acox-1.5 (Probable acyl-coenzyme A oxidase acox-1.5), Caenorhabditis elegans [P34355]

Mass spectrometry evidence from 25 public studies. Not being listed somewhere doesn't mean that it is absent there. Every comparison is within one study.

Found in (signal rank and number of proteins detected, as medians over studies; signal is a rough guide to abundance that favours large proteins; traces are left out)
larva [rank 480 of 3300 (1 study)]
young adult [rank 750 of 4900 (3 studies, 720 to 1400)]
L4 larva [rank 1100 of 3800 (2 studies, 680 to 1500)]
intestine [rank 820 of 2100 (1 study)]
whole organism [rank 1300 of 4100 (6 studies, 920 to 3400)]
whole animal [rank 1400 of 5000 (3 studies, 1300 to 1700)]
gravid adult [rank 1200 of 3400 (1 study)]
whole body [rank 2000 of 5200 (6 studies, 1400 to 2700)]
gonad [rank 1700 of 2500 (1 study)]

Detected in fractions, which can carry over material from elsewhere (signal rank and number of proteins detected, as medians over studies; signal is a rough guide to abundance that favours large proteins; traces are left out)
L4 larva, mitochondria [rank 510 of 5900 (1 study)]
whole animal, polysomes [rank 740 of 2900 (1 study)]
whole-animal lysate, insoluble fraction [rank 720 of 2700 (1 study)]
whole animal, insoluble fraction [rank 990 of 3900 (1 study)]

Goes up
vhl-1(ok161) mutant vs wild type — young adult Caenorhabditis elegans worms — 2.1-fold (n=3)

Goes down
adult day 10 vs adult day 1 — single whole adult Caenorhabditis elegans worms — quantified only in Day 1 (n=10)
adult day 5 vs adult day 1 — single whole adult Caenorhabditis elegans worms — 2.3-fold (n=11)
day 6 vs day 0, wild type — insoluble protein aggregates from Caenorhabditis elegans — 2.4-fold (n=3)
added Sip1 vs no added chaperone — soluble fraction of lysate from non-synchronized hsp-17 deletion Caenorhabditis elegans heated at 37 °C — 2.6-fold (n=4)
day 5 vs day 1 of adulthood, wild type — whole adult C. elegans worms — 4.4-fold (n=4)
day 15 vs day 1 of adulthood, wild type — whole adult C. elegans worms — 6-fold (n=4)
ncl-1 RNAi vs control RNAi at adult day 2 — whole adult Caenorhabditis elegans worms fed E. coli HT115 — 1.8-fold (n=5)
ncl-1 RNAi vs control RNAi at adult day 6 — whole adult Caenorhabditis elegans worms fed E. coli HT115 — 1.5-fold (n=5)
ncl-1 RNAi vs control RNAi at adult day 12 — whole adult Caenorhabditis elegans worms fed E. coli HT115 — 1.8-fold (n=5)
adult day 12 vs adult day 2, both control RNAi — whole adult Caenorhabditis elegans worms fed E. coli HT115 — 1.5-fold (n=5)
200 µg/mL silica nanoparticles vs water mock control — whole 4-day-old adult Caenorhabditis elegans EG1285 unc-47p::GFP GABAergic reporter worms — 2.2-fold (n=6)

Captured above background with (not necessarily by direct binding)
Sip1 pull-down vs pre-immune serum control, at 20 °C — antiserum co-immunoprecipitations from lysate of mixed-stage Caenorhabditis elegans worms — 2.2-fold (n=3)
Hsp16.2 pull-down vs pre-immune serum control, at 20 °C — antiserum co-immunoprecipitations from lysate of mixed-stage Caenorhabditis elegans worms — 2.9-fold (n=3)

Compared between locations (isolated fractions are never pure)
gonad vs intestine, single-worm tissue — Caenorhabditis elegans — 5.8-fold lower (n=6)
gonad vs intestine, tissue pooled from five worms — Caenorhabditis elegans — 28-fold lower (n=4)
gonad vs intestine — Caenorhabditis elegans — 18-fold lower (n=3)